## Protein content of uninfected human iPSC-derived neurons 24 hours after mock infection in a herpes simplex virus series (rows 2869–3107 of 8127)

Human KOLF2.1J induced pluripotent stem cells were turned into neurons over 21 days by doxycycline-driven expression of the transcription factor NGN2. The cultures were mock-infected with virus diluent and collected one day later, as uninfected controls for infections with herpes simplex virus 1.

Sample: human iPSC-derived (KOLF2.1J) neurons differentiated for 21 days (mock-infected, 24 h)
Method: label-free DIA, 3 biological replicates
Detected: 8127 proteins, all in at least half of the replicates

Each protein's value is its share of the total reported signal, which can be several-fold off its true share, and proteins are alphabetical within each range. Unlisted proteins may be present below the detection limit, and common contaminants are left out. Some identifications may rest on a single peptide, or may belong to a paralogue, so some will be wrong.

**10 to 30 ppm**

| gene | name |
| --- | --- |
| ACTR3B/ACTR3C | Actin-related protein 3B |
| ADAM10 | Disintegrin and metalloproteinase domain-containing protein 10 |
| AGRN | Agrin |
| AHCYL1 | S-adenosylhomocysteine hydrolase-like protein 1 |
| AK4 | Adenylate kinase 4, mitochondrial |
| AKAP8L | A-kinase anchor protein 8-like |
| ALG5 | Dolichyl-phosphate beta-glucosyltransferase |
| ANK3 | Ankyrin-3 |
| ANTXR1/ANTXR2 | Anthrax toxin receptor 1 |
| AP3M2 | AP-3 complex subunit mu-2 |
| APBA1/APBA2 | Amyloid-beta A4 precursor protein-binding family A member 1 |
| APPL1 | DCC-interacting protein 13-alpha |
| ARHGEF11 | Rho guanine nucleotide exchange factor 11 |
| ARL15 | ADP-ribosylation factor-like protein 15 |
| ARMC9 | LisH domain-containing protein ARMC9 |
| ARMCX2 | Armadillo repeat-containing X-linked protein 2 |
| ARMH3 | Armadillo-like helical domain-containing protein 3 |
| ASCC3 | Activating signal cointegrator 1 complex subunit 3 |
| BAG1 | BAG family molecular chaperone regulator 1 |
| BAG5 | BAG family molecular chaperone regulator 5 |
| BAIAP2 | BAR/IMD domain-containing adapter protein 2 |
| BCKDHA | 2-oxoisovalerate dehydrogenase subunit alpha, mitochondrial |
| BCL2L13 | Bcl-2-like protein 13 |
| BYSL | Bystin |
| CALU | Calumenin |
| CAMLG | Guided entry of tail-anchored proteins factor CAMLG |
| CARMIL2 | Capping protein, Arp2/3 and myosin-I linker protein 2 |
| CCDC88A | Girdin |
| CCDC92 | Coiled-coil domain-containing protein 92 |
| CDC16 | Cell division cycle protein 16 homolog |
| CDC73 | Parafibromin |
| CDK9 | Cyclin-dependent kinase 9 |
| CERS4 | Ceramide synthase 4 |
| CERT1 | Ceramide transfer protein |
| CHAMP1 | Chromosome alignment-maintaining phosphoprotein 1 |
| CHLSN | Protein cholesin |
| CHML | Rab proteins geranylgeranyltransferase component A 2 |
| CHMP5 | Charged multivesicular body protein 5 |
| CLCN4 | H(+)/Cl(-) exchange transporter 4 |
| CLDN6 | Claudin-6 |
| CLINT1 | Clathrin interactor 1 |
| CLNS1A | Methylosome subunit pICln |
| CLPX | ATP-dependent clpX-like chaperone, mitochondrial |
| CLTA | Clathrin light chain A |
| CNPY2 | Protein canopy homolog 2 |
| COASY | Bifunctional coenzyme A synthase |
| COG2 | Conserved oligomeric Golgi complex subunit 2 |
| COX7A2L | Cytochrome c oxidase subunit 7A2-like, mitochondrial |
| CPSF2 | Cleavage and polyadenylation specificity factor subunit 2 |
| CPT1C | Palmitoyl thioesterase CPT1C |
| CPVL | Probable serine carboxypeptidase CPVL |
| CRBN | Protein cereblon |
| CRNKL1 | Crooked neck-like protein 1 |
| CRYZL1 | Quinone oxidoreductase-like protein 1 |
| CYLD | Ubiquitin carboxyl-terminal hydrolase CYLD |
| DCBLD2 | Discoidin, CUB and LCCL domain-containing protein 2 |
| DHX29 | ATP-dependent RNA helicase DHX29 |
| DHX57 | Putative ATP-dependent RNA helicase DHX57 |
| DNAJB5 | DnaJ homolog subfamily B member 5 |
| DNAJC19 | Mitochondrial import inner membrane translocase subunit TIM14 |
| DNAJC7 | DnaJ homolog subfamily C member 7 |
| DOCK4 | Dedicator of cytokinesis protein 4 |
| DTNA | Dystrobrevin alpha |
| EDF1 | Endothelial differentiation-related factor 1 |
| EFR3B | Protein EFR3 homolog B |
| EGLN1 | Egl nine homolog 1 |
| ELOVL4 | Very long chain fatty acid elongase 4 |
| ELP3 | Elongator complex protein 3 |
| EML6 | Echinoderm microtubule-associated protein-like 6 |
| EPB41L2 | Band 4.1-like protein 2 |
| EXD2 | Exonuclease 3'-5' domain-containing protein 2 |
| FAM117B | Protein FAM117B |
| FAM120B | Constitutive coactivator of peroxisome proliferator-activated receptor gamma |
| FAM98A | Protein FAM98A |
| FBXL18 | F-box/LRR-repeat protein 18 |
| FBXO44 | F-box only protein 44 |
| FECH | Ferrochelatase, mitochondrial |
| FHIP2A | FHF complex subunit HOOK interacting protein 2A |
| FITM2 | Acyl-coenzyme A diphosphatase FITM2 |
| FMC1 | Protein FMC1 homolog |
| GEMIN5 | Gem-associated protein 5 |
| GFOD1 | Glucose-fructose oxidoreductase domain-containing protein 1 |
| GIPC1/GIPC3 | PDZ domain-containing protein GIPC1 |
| GLS2 | Glutaminase liver isoform, mitochondrial |
| GLYR1 | Cytokine-like nuclear factor N-PAC |
| GMIP | GEM-interacting protein |
| GNE | Bifunctional UDP-N-acetylglucosamine 2-epimerase/N-acetylmannosamine kinase |
| GOLGA7B | Golgin subfamily A member 7B |
| GRPEL1 | GrpE protein homolog 1, mitochondrial |
| GRSF1 | G-rich sequence factor 1 |
| GTF3C5 | General transcription factor 3C polypeptide 5 |
| HDDC2 | 5'-deoxynucleotidase HDDC2 |
| HDHD3 | Haloacid dehalogenase-like hydrolase domain-containing protein 3 |
| HECTD3 | E3 ubiquitin-protein ligase HECTD3 |
| HIKESHI | Protein Hikeshi |
| HSPA14 | Heat shock 70 kDa protein 14 |
| HYCC2 | Hyccin 2 |
| IFIT5 | Interferon-induced protein with tetratricopeptide repeats 5 |
| IGBP1 | Immunoglobulin-binding protein 1 |
| INPP5A | Inositol polyphosphate-5-phosphatase A |
| ITPK1 | Inositol-tetrakisphosphate 1-kinase |
| JAGN1 | Protein jagunal homolog 1 |
| KBTBD6/KBTBD7 | Kelch repeat and BTB domain-containing protein 6 |
| KCTD12 | BTB/POZ domain-containing protein KCTD12 |
| KIF5A | Kinesin heavy chain isoform 5A |
| KLHL42 | Kelch-like protein 42 |
| LYSMD1/LYSMD2 | LysM and putative peptidoglycan-binding domain-containing protein 1 |
| MAGI1 | Membrane-associated guanylate kinase, WW and PDZ domain-containing protein 1 |
| MAP2K7 | Dual specificity mitogen-activated protein kinase kinase 7 |
| MAZ | Myc-associated zinc finger protein |
| MCAM | Cell surface glycoprotein MUC18 |
| MCM6 | DNA replication licensing factor MCM6 |
| MET | Hepatocyte growth factor receptor |
| METAP2 | Methionine aminopeptidase 2 |
| METTL13 | eEF1A lysine and N-terminal methyltransferase |
| MEX3B/MEX3C/MEX3D/… | RNA-binding protein MEX3B |
| MICAL3 | [F-actin]-monooxygenase MICAL3 |
| MICALL1 | MICAL-like protein 1 |
| MINPP1 | Multiple inositol polyphosphate phosphatase 1 |
| MLYCD | Malonyl-CoA decarboxylase, mitochondrial |
| MMAB | Corrinoid adenosyltransferase MMAB |
| MON2 | Protein MON2 homolog |
| MORC2 | ATPase MORC2 |
| MPRIP | Myosin phosphatase Rho-interacting protein |
| MROH1 | Maestro heat-like repeat-containing protein family member 1 |
| MRPL23 | Large ribosomal subunit protein uL23m |
| MRPL34 | Large ribosomal subunit protein bL34m |
| MRPL48 | Large ribosomal subunit protein mL48 |
| MRPS31 | Small ribosomal subunit protein mS31 |
| MRPS6 | Small ribosomal subunit protein bS6m |
| MTMR7 | Phosphatidylinositol-3-phosphate phosphatase MTMR7 |
| NACAD | NAC-alpha domain-containing protein 1 |
| NAGA | Alpha-N-acetylgalactosaminidase |
| NCK1 | SH2/SH3 adapter protein NCK1 |
| NCSTN | Nicastrin |
| NELFCD | Negative elongation factor C/D |
| NF2 | Merlin |
| NGLY1 | Peptide-N(4)-(N-acetyl-beta-glucosaminyl)asparagine amidase |
| NIFK | MKI67 FHA domain-interacting nucleolar phosphoprotein |
| NOC3L | Nucleolar complex protein 3 homolog |
| NRBP2 | Nuclear receptor-binding protein 2 |
| NRCAM | Neuronal cell adhesion molecule |
| NTNG2 | Netrin-G2 |
| NUP188 | Nucleoporin NUP188 |
| NUP43 | Nucleoporin Nup43 |
| NUP54 | Nucleoporin p54 |
| PACS2 | Phosphofurin acidic cluster sorting protein 2 |
| PAK4 | Serine/threonine-protein kinase PAK 4 |
| PBRM1 | Protein polybromo-1 |
| PCDH1 | Protocadherin-1 |
| PDCD10 | Programmed cell death protein 10 |
| PDCL | Phosducin-like protein |
| PDE4B | 3',5'-cyclic-AMP phosphodiesterase 4B |
| PHF6 | PHD finger protein 6 |
| PIP4K2C | Phosphatidylinositol 5-phosphate 4-kinase type-2 gamma |
| PITPNM2 | Membrane-associated phosphatidylinositol transfer protein 2 |
| PLEKHD1 | Pleckstrin homology domain-containing family D member 1 |
| POFUT1 | GDP-fucose protein O-fucosyltransferase 1 |
| POLR2B | DNA-directed RNA polymerase II subunit RPB2 |
| POLR2E | DNA-directed RNA polymerases I, II, and III subunit RPABC1 |
| POMK | Protein O-mannose kinase |
| PPIF | Peptidyl-prolyl cis-trans isomerase F, mitochondrial |
| PPP4C | Serine/threonine-protein phosphatase 4 catalytic subunit |
| PPP6R2 | Serine/threonine-protein phosphatase 6 regulatory subunit 2 |
| PRKY/PRKX | Putative serine/threonine-protein kinase PRKY |
| PRPF4 | U4/U6 small nuclear ribonucleoprotein Prp4 |
| PRRC2A | Protein PRRC2A |
| PSMD10 | 26S proteasome non-ATPase regulatory subunit 10 |
| PTBP3/PTBP1 | Polypyrimidine tract-binding protein 3 |
| PTEN | Phosphatidylinositol 3,4,5-trisphosphate 3-phosphatase and dual-specificity protein phosphatase PTEN |
| PTPN5 | Tyrosine-protein phosphatase non-receptor type 5 |
| PUS1 | Pseudouridylate synthase 1 homolog |
| RAD50 | DNA repair protein RAD50 |
| RAI14 | Ankycorbin |
| RAPGEF3/RAPGEF4 | Rap guanine nucleotide exchange factor 3 |
| RBM15 | RNA-binding protein 15 |
| RBM3 | RNA-binding protein 3 |
| RDH13 | Retinol dehydrogenase 13 |
| RFC4 | Replication factor C subunit 4 |
| RFC5 | Replication factor C subunit 5 |
| RHOT2 | Mitochondrial Rho GTPase 2 |
| RIPOR1 | Rho family-interacting cell polarization regulator 1 |
| RNF214 | RING finger protein 214 |
| ROCK2 | Rho-associated protein kinase 2 |
| RPA2 | Replication protein A 32 kDa subunit |
| SAMD14 | Sterile alpha motif domain-containing protein 14 |
| SCN3B | Sodium channel regulatory subunit beta-3 |
| SEC23B | Protein transport protein Sec23B |
| SEMA6D | Semaphorin-6D |
| SETD3 | Actin-histidine N-methyltransferase |
| SEZ6L2 | Seizure 6-like protein 2 |
| SH2B2 | SH2B adapter protein 2 |
| SH3BP4 | SH3 domain-binding protein 4 |
| SIGMAR1 | Sigma non-opioid intracellular receptor 1 |
| SIRT3 | NAD-dependent protein deacetylase sirtuin-3, mitochondrial |
| SLC16A3 | Monocarboxylate transporter 4 |
| SLC1A5 | Neutral amino acid transporter B(0) |
| SLC25A14 | Brain mitochondrial carrier protein 1 |
| SLC35B4 | Nucleotide sugar transporter SLC35B4 |
| SLC44A2 | Choline transporter-like protein 2 |
| SLC9A6 | Sodium/hydrogen exchanger 6 |
| SMCHD1 | Structural maintenance of chromosomes flexible hinge domain-containing protein 1 |
| SMPD4 | Sphingomyelin phosphodiesterase 4 |
| SNX15 | Sorting nexin-15 |
| SNX24/SNX22 | Sorting nexin-24 |
| STX7 | Syntaxin-7 |
| SUN2 | SUN domain-containing protein 2 |
| SYMPK | Symplekin |
| TAOK2/TAOK1 | Serine/threonine-protein kinase TAO2 |
| TARS2 | Threonine--tRNA ligase, mitochondrial |
| TFB1M | Dimethyladenosine transferase 1, mitochondrial |
| THNSL1 | Threonine synthase-like 1 |
| TIGAR | Fructose-2,6-bisphosphatase TIGAR |
| TIMM23B/TIMM23 | Mitochondrial import inner membrane translocase subunit Tim23B |
| TLE1/TLE4 | Transducin-like enhancer protein 1 |
| TMEM132E | Transmembrane protein 132E |
| TMSB4X | Thymosin beta-4 |
| TOM1L2 | TOM1-like protein 2 |
| TOP2A | DNA topoisomerase 2-alpha |
| TRAPPC9 | Trafficking protein particle complex subunit 9 |
| TRIQK | Triple QxxK/R motif-containing protein |
| TUSC2 | Tumor suppressor candidate 2 |
| TXNL4A | Thioredoxin-like protein 4A |
| UBXN7 | UBX domain-containing protein 7 |
| UNG | Uracil-DNA glycosylase |
| VKORC1 | Vitamin K epoxide reductase complex subunit 1 |
| VMA21 | Vacuolar ATPase assembly integral membrane protein VMA21 |
| VPS28 | Vacuolar protein sorting-associated protein 28 homolog |
| VPS39 | Vam6/Vps39-like protein |
| VPS50 | Syndetin |
| VPS52 | Vacuolar protein sorting-associated protein 52 homolog |
| WBP11 | WW domain-binding protein 11 |
| XKR7 | XK-related protein 7 |
| YARS2 | Tyrosine--tRNA ligase, mitochondrial |
| YLPM1 | YLP motif-containing protein 1 |
| YTHDC1 | YTH domain-containing protein 1 |
| ZNF326 | DBIRD complex subunit ZNF326 |
| ZNF579 | Zinc finger protein 579 |
| ZW10 | Centromere/kinetochore protein zw10 homolog |